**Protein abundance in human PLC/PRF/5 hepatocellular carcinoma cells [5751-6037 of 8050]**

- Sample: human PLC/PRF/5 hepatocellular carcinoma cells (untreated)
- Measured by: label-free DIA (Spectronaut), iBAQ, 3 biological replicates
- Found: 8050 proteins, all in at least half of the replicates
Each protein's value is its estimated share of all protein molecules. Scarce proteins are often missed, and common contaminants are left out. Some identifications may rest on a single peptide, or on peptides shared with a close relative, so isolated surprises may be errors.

rank,gene,protein,amount (ppm),seen_in
5751,MFN1,Mitofusin-1,2.6,3/3
5752,ARG1,Arginase-1,2.6,3/3
5753,SETDB2,Histone-lysine N-methyltransferase SETDB2,2.6,3/3
5754,RNF170,E3 ubiquitin-protein ligase RNF170,2.6,3/3
5755,GRB14,Growth factor receptor-bound protein 14,2.6,3/3
5756,ARHGEF11,Rho guanine nucleotide exchange factor 11,2.6,3/3
5757,PARP2,Poly [ADP-ribose] polymerase 2,2.6,3/3
5758,SLC25A46,Mitochondrial outer membrane protein SLC25A46,2.6,3/3
5759,SIRT3,"NAD-dependent protein deacetylase sirtuin-3, mitochondrial",2.6,3/3
5760,SRGAP2,SLIT-ROBO Rho GTPase-activating protein 2,2.6,3/3
5761,DDHD2,Triacylglycerol hydrolase DDHD2,2.6,3/3
5762,MIGA1,Mitoguardin 1,2.6,3/3
5763,TADA1,Transcriptional adapter 1,2.6,3/3
5764,ELMO1,Engulfment and cell motility protein 1,2.6,3/3
5765,CHCHD5,Coiled-coil-helix-coiled-coil-helix domain-containing protein 5,2.6,3/3
5766,FILIP1L,Filamin A-interacting protein 1-like,2.6,3/3
5767,TENM3,Teneurin-3,2.6,3/3
5768,LOXL2,Lysyl oxidase homolog 2,2.6,2/3
5769,DHX40,Probable ATP-dependent RNA helicase DHX40,2.6,3/3
5770,TP53,Cellular tumor antigen p53,2.6,2/3
5771,SMG7,Nonsense-mediated mRNA decay factor SMG7,2.5,3/3
5772,MED25,Mediator of RNA polymerase II transcription subunit 25,2.5,3/3
5773,SGSH,N-sulphoglucosamine sulphohydrolase,2.5,3/3
5774,ACAD10,Acyl-CoA dehydrogenase family member 10,2.5,3/3
5775,MTX3,Metaxin-3,2.5,3/3
5776,FIZ1,Flt3-interacting zinc finger protein 1,2.5,3/3
5777,ZFHX3,Zinc finger homeobox protein 3,2.5,3/3
5778,HUS1,Checkpoint protein HUS1,2.5,3/3
5779,GORASP1,Golgi reassembly-stacking protein 1,2.5,3/3
5780,CD81,CD81 antigen,2.5,3/3
5781,SLC44A1,Choline transporter-like protein 1,2.5,3/3
5782,METTL15,12S rRNA N(4)-cytidine methyltransferase METTL15,2.5,3/3
5783,PNPLA2,Patatin-like phospholipase domain-containing protein 2,2.5,3/3
5784,FAT1,Protocadherin Fat 1,2.5,3/3
5785,FARP1,"FERM, ARHGEF and pleckstrin domain-containing protein 1",2.5,3/3
5786,PTPRD,Receptor-type tyrosine-protein phosphatase delta,2.5,3/3
5787,CACTIN,Splicing factor Cactin,2.5,3/3
5788,FIGNL1,Fidgetin-like protein 1,2.5,3/3
5789,ZNF24,Zinc finger protein 24,2.5,3/3
5790,SMIM13,Small integral membrane protein 13,2.5,3/3
5791,TSPAN6,Tetraspanin-6,2.5,3/3
5792,PROCR,Endothelial protein C receptor,2.5,3/3
5793,RGS19,Regulator of G-protein signaling 19,2.5,3/3
5794,KANK1,KN motif and ankyrin repeat domain-containing protein 1,2.5,3/3
5795,GPC1,Glypican-1,2.5,3/3
5796,SLC39A3,Zinc transporter ZIP3,2.5,3/3
5797,SLC31A1,High affinity copper uptake protein 1,2.5,3/3
5798,PHACTR2,Phosphatase and actin regulator 2,2.5,3/3
5799,VGLL4,Transcription cofactor vestigial-like protein 4,2.5,3/3
5800,CKM,Creatine kinase M-type,2.5,3/3
5801,KIDINS220,Kinase D-interacting substrate of 220 kDa,2.5,3/3
5802,MYO5C,Unconventional myosin-Vc,2.5,3/3
5803,TNPO2,Transportin-2,2.5,3/3
5804,TIMM8A,Mitochondrial import inner membrane translocase subunit Tim8 A,2.5,3/3
5805,INSR,Insulin receptor,2.5,3/3
5806,SYT1,Synaptotagmin-1,2.5,3/3
5807,TDRD7,Tudor domain-containing protein 7,2.5,3/3
5808,HS6ST2,Heparan-sulfate 6-O-sulfotransferase 2,2.5,3/3
5809,SAMD1,Sterile alpha motif domain-containing protein 1,2.5,3/3
5810,BMI1,Polycomb complex protein BMI-1,2.5,3/3
5811,GSTCD,Glutathione S-transferase C-terminal domain-containing protein,2.5,3/3
5812,VAMP4,Vesicle-associated membrane protein 4,2.5,3/3
5813,CCNL1,Cyclin-L1,2.5,3/3
5814,FOXA2,Hepatocyte nuclear factor 3-beta,2.5,3/3
5815,SLC35F6,Solute carrier family 35 member F6,2.5,3/3
5816,AMZ2,Archaemetzincin-2,2.5,3/3
5817,RFWD3,E3 ubiquitin-protein ligase RFWD3,2.5,3/3
5818,UBR1,E3 ubiquitin-protein ligase UBR1,2.5,3/3
5819,HK2,Hexokinase-2,2.5,3/3
5820,RFX1,MHC class II regulatory factor RFX1,2.5,3/3
5821,SLC7A6OS,Probable RNA polymerase II nuclear localization protein SLC7A6OS,2.5,3/3
5822,PMS1,PMS1 protein homolog 1,2.4,3/3
5823,TAF7,Transcription initiation factor TFIID subunit 7,2.4,3/3
5824,ERAP2,Endoplasmic reticulum aminopeptidase 2,2.4,3/3
5825,CAMSAP3,Calmodulin-regulated spectrin-associated protein 3,2.4,3/3
5826,TPBG,Trophoblast glycoprotein,2.4,3/3
5827,CPLX1,Complexin-1,2.4,3/3
5828,SBNO2,Protein strawberry notch homolog 2,2.4,3/3
5829,DVL1,Segment polarity protein dishevelled homolog DVL-1,2.4,3/3
5830,REPIN1,DNA-binding protein REPIN1,2.4,3/3
5831,BIRC5,Baculoviral IAP repeat-containing protein 5,2.4,3/3
5832,RILPL1,RILP-like protein 1,2.4,3/3
5833,ATAD2,ATPase family AAA domain-containing protein 2,2.4,3/3
5834,STEAP3,Metalloreductase STEAP3,2.4,3/3
5835,CORO2A,Coronin-2A,2.4,3/3
5836,CAMK4,Calcium/calmodulin-dependent protein kinase type IV,2.4,3/3
5837,ZFYVE27,Protrudin,2.4,3/3
5838,DNMT3A,DNA (cytosine-5)-methyltransferase 3A,2.4,3/3
5839,ILRUN,Protein ILRUN,2.4,3/3
5840,PRELID1,"PRELI domain-containing protein 1, mitochondrial",2.4,3/3
5841,NDOR1,NADPH-dependent diflavin oxidoreductase 1,2.4,3/3
5842,BSCL2,Seipin,2.4,3/3
5843,MDP1,Magnesium-dependent phosphatase 1,2.4,3/3
5844,PPP2R2D,Serine/threonine-protein phosphatase 2A 55 kDa regulatory subunit B delta isoform,2.4,3/3
5845,PDE5A,"cGMP-specific 3',5'-cyclic phosphodiesterase",2.4,2/3
5846,CDKN1B,Cyclin-dependent kinase inhibitor 1B,2.4,3/3
5847,ITPKC,Inositol-trisphosphate 3-kinase C,2.4,3/3
5848,DFFB,DNA fragmentation factor subunit beta,2.4,3/3
5849,COL6A3,Collagen alpha-3(VI) chain,2.4,3/3
5850,GDE1,Glycerophosphodiester phosphodiesterase 1,2.4,3/3
5851,RASSF3,Ras association domain-containing protein 3,2.4,3/3
5852,CDH2,Cadherin-2,2.4,3/3
5853,GNPTG,N-acetylglucosamine-1-phosphotransferase subunit gamma,2.4,3/3
5854,NAA80,N-alpha-acetyltransferase 80,2.4,3/3
5855,RASAL2,Ras GTPase-activating protein nGAP,2.4,3/3
5856,RERE,Arginine-glutamic acid dipeptide repeats protein,2.4,3/3
5857,PEMT,Phosphatidylethanolamine N-methyltransferase,2.4,3/3
5858,DDA1,DET1- and DDB1-associated protein 1,2.4,3/3
5859,TMEM161A,Transmembrane protein 161A,2.4,3/3
5860,OIP5,Protein Mis18-beta,2.4,3/3
5861,GNB1L,Guanine nucleotide-binding protein subunit beta-like protein 1,2.4,3/3
5862,OSBPL5,Oxysterol-binding protein-related protein 5,2.4,3/3
5863,MALSU1,Mitochondrial assembly of ribosomal large subunit protein 1,2.4,3/3
5864,BASP1,Brain acid soluble protein 1,2.4,3/3
5865,PLCD1,"1-phosphatidylinositol 4,5-bisphosphate phosphodiesterase delta-1",2.4,3/3
5866,TLN2,Talin-2,2.4,3/3
5867,SIPA1L3,Signal-induced proliferation-associated 1-like protein 3,2.4,3/3
5868,KIFAP3,Kinesin-associated protein 3,2.4,3/3
5869,EXOC6B,Exocyst complex component 6B,2.4,3/3
5870,ZFP36L2,mRNA decay activator protein ZFP36L2,2.4,3/3
5871,SLC12A9,Solute carrier family 12 member 9,2.4,3/3
5872,PRKAR1B,cAMP-dependent protein kinase type I-beta regulatory subunit,2.4,3/3
5873,EFR3A,Protein EFR3 homolog A,2.4,3/3
5874,TULP3,Tubby-related protein 3,2.4,3/3
5875,INTS4,Integrator complex subunit 4,2.4,3/3
5876,USP32,Ubiquitin carboxyl-terminal hydrolase 32,2.4,3/3
5877,IL18R1,Interleukin-18 receptor 1,2.4,3/3
5878,HFE,Hereditary hemochromatosis protein,2.4,3/3
5879,TBL1XR1,F-box-like/WD repeat-containing protein TBL1XR1,2.4,3/3
5880,CRIP2,Cysteine-rich protein 2,2.4,3/3
5881,MAP3K2,Mitogen-activated protein kinase kinase kinase 2,2.4,3/3
5882,PIAS1,E3 SUMO-protein ligase PIAS1,2.4,3/3
5883,PI4KA,Phosphatidylinositol 4-kinase alpha,2.4,3/3
5884,HPS3,BLOC-2 complex member HPS3,2.4,3/3
5885,BCL3,B-cell lymphoma 3 protein,2.4,3/3
5886,MED19,Mediator of RNA polymerase II transcription subunit 19,2.4,3/3
5887,PPTC7,Protein phosphatase PTC7 homolog,2.4,3/3
5888,BRMS1L,Breast cancer metastasis-suppressor 1-like protein,2.4,3/3
5889,CASC3,Protein CASC3,2.3,3/3
5890,VPS37C,Vacuolar protein sorting-associated protein 37C,2.3,3/3
5891,NID1,Nidogen-1,2.3,3/3
5892,ABHD4,(Lyso)-N-acylphosphatidylethanolamine lipase,2.3,3/3
5893,MED6,Mediator of RNA polymerase II transcription subunit 6,2.3,3/3
5894,TRMT61B,"tRNA (adenine(58)-N(1))-methyltransferase, mitochondrial",2.3,3/3
5895,BRD7,Bromodomain-containing protein 7,2.3,3/3
5896,LCMT2,tRNA wybutosine-synthesizing protein 4,2.3,3/3
5897,FKRP,Ribitol 5-phosphate transferase FKRP,2.3,3/3
5898,ZNF330,Zinc finger protein 330,2.3,3/3
5899,SAMD4B,Protein Smaug homolog 2,2.3,3/3
5900,OSBPL10,Oxysterol-binding protein-related protein 10,2.3,3/3
5901,PARP14,Protein mono-ADP-ribosyltransferase PARP14,2.3,3/3
5902,PCTP,Phosphatidylcholine transfer protein,2.3,3/3
5903,EHMT2,Histone-lysine N-methyltransferase EHMT2,2.3,3/3
5904,SMC5,Structural maintenance of chromosomes protein 5,2.3,3/3
5905,NHEJ1,Non-homologous end-joining factor 1,2.3,3/3
5906,SP100,Nuclear autoantigen Sp-100,2.3,3/3
5907,SH3D19,SH3 domain-containing protein 19,2.3,3/3
5908,EP400,E1A-binding protein p400,2.3,3/3
5909,SLC25A44,Solute carrier family 25 member 44,2.3,3/3
5910,SLC2A6,"Solute carrier family 2, facilitated glucose transporter member 6",2.3,3/3
5911,SRR,Serine racemase,2.3,3/3
5912,DYNC2I2,Cytoplasmic dynein 2 intermediate chain 2,2.3,3/3
5913,GAN,Gigaxonin,2.3,3/3
5914,CEBPZOS,Protein CEBPZOS,2.3,3/3
5915,EFNB2,Ephrin-B2,2.3,3/3
5916,HGSNAT,Heparan-alpha-glucosaminide N-acetyltransferase,2.3,3/3
5917,WDR83,WD repeat domain-containing protein 83,2.3,3/3
5918,PTGFRN,Prostaglandin F2 receptor negative regulator,2.3,3/3
5919,WDR76,WD repeat-containing protein 76,2.3,3/3
5920,TENT5A,Terminal nucleotidyltransferase 5A,2.3,3/3
5921,CDK13,Cyclin-dependent kinase 13,2.3,3/3
5922,MAGEA10,Melanoma-associated antigen 10,2.3,3/3
5923,GALNS,N-acetylgalactosamine-6-sulfatase,2.3,3/3
5924,TTF2,Transcription termination factor 2,2.3,3/3
5925,HAUS1,HAUS augmin-like complex subunit 1,2.3,3/3
5926,NFAT5,Nuclear factor of activated T-cells 5,2.3,3/3
5927,FRYL,Protein furry homolog-like,2.3,3/3
5928,MAGI1,"Membrane-associated guanylate kinase, WW and PDZ domain-containing protein 1",2.3,3/3
5929,KIF13A,Kinesin-like protein KIF13A,2.3,3/3
5930,PDE8A,"High affinity cAMP-specific and IBMX-insensitive 3',5'-cyclic phosphodiesterase 8A",2.3,3/3
5931,TEFM,"Transcription elongation factor, mitochondrial",2.3,3/3
5932,CCDC85C,Coiled-coil domain-containing protein 85C,2.3,3/3
5933,DOCK4,Dedicator of cytokinesis protein 4,2.3,3/3
5934,WDR41,WD repeat-containing protein 41,2.3,3/3
5935,SDR39U1,Epimerase family protein SDR39U1,2.3,3/3
5936,USF1,Upstream stimulatory factor 1,2.3,3/3
5937,MAPKAP1,Target of rapamycin complex 2 subunit MAPKAP1,2.3,3/3
5938,UTP23,rRNA-processing protein UTP23 homolog,2.3,3/3
5939,SLC19A3,Thiamine transporter 2,2.3,3/3
5940,PROX1,Prospero homeobox protein 1,2.3,3/3
5941,SMPD1,Sphingomyelin phosphodiesterase,2.3,3/3
5942,ADH1A,Alcohol dehydrogenase 1A,2.3,3/3
5943,HSPG2,Basement membrane-specific heparan sulfate proteoglycan core protein,2.3,3/3
5944,ME3,"NADP-dependent malic enzyme, mitochondrial",2.3,3/3
5945,RXRB,Retinoic acid receptor RXR-beta,2.3,3/3
5946,VCAN,Versican core protein,2.3,3/3
5947,MLLT11,Protein AF1q,2.3,3/3
5948,GORAB,RAB6-interacting golgin,2.3,3/3
5949,KDM1B,Lysine-specific histone demethylase 2,2.3,3/3
5950,PPP1R14A,Protein phosphatase 1 regulatory subunit 14A,2.2,3/3
5951,DTX3L,E3 ubiquitin-protein ligase DTX3L,2.2,3/3
5952,TYK2,Non-receptor tyrosine-protein kinase TYK2,2.2,3/3
5953,LENG9,Leukocyte receptor cluster member 9,2.2,3/3
5954,UNC119,Protein unc-119 homolog A,2.2,3/3
5955,BLTP3B,Bridge-like lipid transfer protein family member 3B,2.2,3/3
5956,DOP1B,Protein DOP1B,2.2,3/3
5957,MAOB,Amine oxidase [flavin-containing] B,2.2,3/3
5958,EAF1,ELL-associated factor 1,2.2,3/3
5959,CCN2,CCN family member 2,2.2,3/3
5960,RPS6KA4,Ribosomal protein S6 kinase alpha-4,2.2,3/3
5961,CIB1,Calcium and integrin-binding protein 1,2.2,3/3
5962,CSNK1G1,Casein kinase I isoform gamma-1,2.2,3/3
5963,HMGN2,Non-histone chromosomal protein HMG-17,2.2,3/3
5964,COL11A1,Collagen alpha-1(XI) chain,2.2,2/3
5965,HAUS8,HAUS augmin-like complex subunit 8,2.2,3/3
5966,NAB1,NGFI-A-binding protein 1,2.2,3/3
5967,RIPOR1,Rho family-interacting cell polarization regulator 1,2.2,3/3
5968,DNLZ,DNL-type zinc finger protein,2.2,3/3
5969,DPP8,Dipeptidyl peptidase 8,2.2,3/3
5970,GCNT3,"Beta-1,3-galactosyl-O-glycosyl-glycoprotein beta-1,6-N-acetylglucosaminyltransferase 3",2.2,3/3
5971,RTN2,Reticulon-2,2.2,3/3
5972,EHMT1,Histone-lysine N-methyltransferase EHMT1,2.2,3/3
5973,PAXIP1,PAX-interacting protein 1,2.2,3/3
5974,TPST1,Protein-tyrosine sulfotransferase 1,2.2,3/3
5975,PXK,PX domain-containing protein kinase-like protein,2.2,3/3
5976,PSMB10,Proteasome subunit beta type-10,2.2,3/3
5977,ZMYND11,Zinc finger MYND domain-containing protein 11,2.2,3/3
5978,TMEM259,Membralin,2.2,3/3
5979,AP5S1,AP-5 complex subunit sigma-1,2.2,3/3
5980,HAUS2,HAUS augmin-like complex subunit 2,2.2,3/3
5981,GPR107,Protein GPR107,2.2,3/3
5982,PLEKHG3,Pleckstrin homology domain-containing family G member 3,2.2,3/3
5983,TAF2,Transcription initiation factor TFIID subunit 2,2.2,3/3
5984,FRAS1,Extracellular matrix organizing protein FRAS1,2.2,3/3
5985,ERRFI1,ERBB receptor feedback inhibitor 1,2.1,3/3
5986,B4GALT4,"Beta-1,4-galactosyltransferase 4",2.1,3/3
5987,NF1,Neurofibromin,2.1,3/3
5988,VPS54,Vacuolar protein sorting-associated protein 54,2.1,3/3
5989,MAPK10,Mitogen-activated protein kinase 10,2.1,3/3
5990,IFRD2,Interferon-related developmental regulator 2,2.1,3/3
5991,BLM,RecQ-like DNA helicase BLM,2.1,3/3
5992,TMEM131,Transmembrane protein 131,2.1,3/3
5993,CEACAM1,Cell adhesion molecule CEACAM1,2.1,3/3
5994,USP33,Ubiquitin carboxyl-terminal hydrolase 33,2.1,3/3
5995,INPP5F,Phosphatidylinositide phosphatase SAC2,2.1,3/3
5996,CPN1,Carboxypeptidase N catalytic chain,2.1,3/3
5997,TMEM126B,"Complex I assembly factor TMEM126B, mitochondrial",2.1,3/3
5998,RSAD1,"Radical S-adenosyl methionine domain-containing protein 1, mitochondrial",2.1,3/3
5999,CREG2,Protein CREG2,2.1,3/3
6000,IDNK,Probable gluconokinase,2.1,3/3
6001,GPD1,"Glycerol-3-phosphate dehydrogenase [NAD(+)], cytoplasmic",2.1,3/3
6002,FHIT,Bis(5'-adenosyl)-triphosphatase,2.1,3/3
6003,CCNA2,Cyclin-A2,2.1,3/3
6004,FBXO17,F-box only protein 17,2.1,3/3
6005,CENPF,Centromere protein F,2.1,3/3
6006,GABPB1,GA-binding protein subunit beta-1,2.1,3/3
6007,TIMELESS,Protein timeless homolog,2.1,3/3
6008,PHF10,PHD finger protein 10,2.1,3/3
6009,SMIM1,Small integral membrane protein 1,2.1,3/3
6010,NFKBIA,NF-kappa-B inhibitor alpha,2.1,3/3
6011,ARL5B,ADP-ribosylation factor-like protein 5B,2.1,3/3
6012,CDK17,Cyclin-dependent kinase 17,2.1,3/3
6013,SEC14L2,SEC14-like protein 2,2.1,3/3
6014,WRN,Bifunctional 3'-5' exonuclease/ATP-dependent helicase WRN,2.1,3/3
6015,ABCC5,ATP-binding cassette sub-family C member 5,2.1,3/3
6016,SLFN5,Schlafen family member 5,2.1,3/3
6017,CD58,Lymphocyte function-associated antigen 3,2.1,3/3
6018,MTMR1,Phosphatidylinositol-3-phosphate phosphatase MTMR1,2.1,3/3
6019,SLC19A1,Reduced folate transporter,2.1,3/3
6020,FHOD1,FH1/FH2 domain-containing protein 1,2.1,3/3
6021,SLU7,Pre-mRNA-splicing factor SLU7,2.1,3/3
6022,TIPIN,TIMELESS-interacting protein,2.1,3/3
6023,ITM2C,Integral membrane protein 2C,2.1,3/3
6024,LYSMD2,LysM and putative peptidoglycan-binding domain-containing protein 2,2.1,3/3
6025,PHIP,PH-interacting protein,2.1,3/3
6026,ZNF384,Zinc finger protein 384,2.1,3/3
6027,COX11,"Cytochrome c oxidase assembly protein COX11, mitochondrial",2.1,3/3
6028,WIZ,Protein Wiz,2,3/3
6029,RUFY2,RUN and FYVE domain-containing protein 2,2,3/3
6030,WDR37,WD repeat-containing protein 37,2,3/3
6031,ATM,Serine-protein kinase ATM,2,3/3
6032,TNIP1,TNFAIP3-interacting protein 1,2,3/3
6033,SYNPO,Synaptopodin,2,3/3
6034,SLC26A6,Solute carrier family 26 member 6,2,3/3
6035,DENND4A,C-myc promoter-binding protein,2,3/3
6036,PROS1,Vitamin K-dependent protein S,2,3/3
6037,VWA1,von Willebrand factor A domain-containing protein 1,2,3/3